**tim54 (Mitochondrial import inner membrane translocase subunit tim54) in Neurospora crassa**

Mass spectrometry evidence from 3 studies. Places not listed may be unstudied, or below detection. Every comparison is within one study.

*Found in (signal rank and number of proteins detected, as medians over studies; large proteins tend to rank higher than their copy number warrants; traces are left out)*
  cultured cells [#1300 of 3200 (2 studies, 1100 to 1500)]
  conidia [#1800 of 3600 (1 study)]
  mycelium [#2000 of 3600 (1 study)]